**Sus scrofa NP_001116676.1 tenascin-X precursor**

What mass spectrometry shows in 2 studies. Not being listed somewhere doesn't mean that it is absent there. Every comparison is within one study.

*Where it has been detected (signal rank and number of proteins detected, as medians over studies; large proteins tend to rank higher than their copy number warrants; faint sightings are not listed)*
• skeletal muscle (upper arm); no. 340 of 1600 (1 study)
• skeletal muscle (thigh); no. 410 of 1700 (1 study)
• skeletal muscle; no. 560 of 1400 (1 study)
• heart; no. 1100 of 1700 (1 study)